Small molecules in germinated acorns of holm oak (Quercus ilex) seedlings by GC-MS

Holm oak is an evergreen Mediterranean oak of interest for reforestation under a drier climate. Acorns from a single tree in southern Spain were germinated and the seedlings grown in a controlled chamber for four months, after which the germinated acorn was harvested, freeze-dried and extracted with methanol, chloroform and water into polar and non-polar fractions for GC-MS. The acorn's cotyledons are the seedling's reserve tissue, rich in starch that is broken down to feed growth.

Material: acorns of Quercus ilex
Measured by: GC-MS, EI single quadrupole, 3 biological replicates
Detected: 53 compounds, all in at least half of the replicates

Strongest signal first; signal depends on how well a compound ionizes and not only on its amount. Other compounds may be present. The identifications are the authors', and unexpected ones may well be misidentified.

Sucrose; Malic acid; Glucose; Aspartic acid; myo-Inositol; Quinic acid; Viburnitol; Linoleic acid; GABA; Maltose; Galactose; Gallic acid; Rhamnose; Alanine; Galactonic acid; Glutamic acid; Asparagine; Pyroglutamic acid; Maltotriose; Catechin; Valine; Oleic acid; Melibiose; Maleic acid; Fructose; Serine; Glycerol; Proline; Palmitic acid; Oxalic acid.
Phenylalanine; Lactic acid; Mannitol; Leucine; Fumaric acid; Succinic acid; Galactaric acid; Isoleucine; Glucaric acid; Ribonic acid; Stearic acid; cis-Aconitic acid; Gluconic acid; Glycolic acid; Sorbitol; Arabinose; Threonine; Glyceric acid; Erythrose; Pyruvic acid; Urea; Xylulose; Glucose 6-phosphate.

Sucrose, malic acid, glucose, aspartic acid and myo-inositol lead the list, and the starch breakdown products maltose and maltotriose are present, consistent with reserve mobilisation in the cotyledons. GABA is also prominent. GC-MS peak areas depend on each compound's response, so the order between different compounds is only approximate.